== Sost (Sclerostin) in Mus musculus ==

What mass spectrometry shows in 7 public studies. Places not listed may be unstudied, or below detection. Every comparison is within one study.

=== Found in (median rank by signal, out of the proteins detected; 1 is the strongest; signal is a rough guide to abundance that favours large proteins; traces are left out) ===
thoracic aorta; no. 360 of 7900 (1 study)
aorta; no. 1800 of 4200 (2 studies, 1600 to 1900)
kidney glomerulus; no. 5000 of 8800 (1 study)

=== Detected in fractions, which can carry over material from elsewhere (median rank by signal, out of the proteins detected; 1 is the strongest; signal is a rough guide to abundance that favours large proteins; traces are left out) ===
blood plasma, extracellular vesicles; no. 250 of 1500 (1 study)

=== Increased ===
bispecific anti-sclerostin/DKK1 antibody vs vehicle, in chronic kidney disease mice [tibial cortical bone of adult male C57BL/6JCrl mice with bone marrow removed]: 7.6-fold (n=5)
bispecific anti-sclerostin/DKK1 antibody vs vehicle, in control-diet mice [tibial cortical bone of adult male C57BL/6JCrl mice with bone marrow removed]: 10-fold (n=5)
smooth muscle-specific LRP1 knockout vs wild type [superior mesenteric artery of 14-week-old mice]: quantified only in LRP1 knockout (n=4)